## itga1, Integrin, alpha 1 in Danio rerio

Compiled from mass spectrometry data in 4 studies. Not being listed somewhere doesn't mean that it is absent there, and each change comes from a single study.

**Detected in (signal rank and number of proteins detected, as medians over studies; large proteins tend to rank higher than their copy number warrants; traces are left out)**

gastrointestinal tract; no. 170 of 1700 (1 study)
larval trunk; no. 440 of 5700 (1 study)
ventricle; no. 970 of 5000 (1 study)
atrium; no. 1100 of 5300 (1 study)
larva; no. 2700 of 6000 (1 study)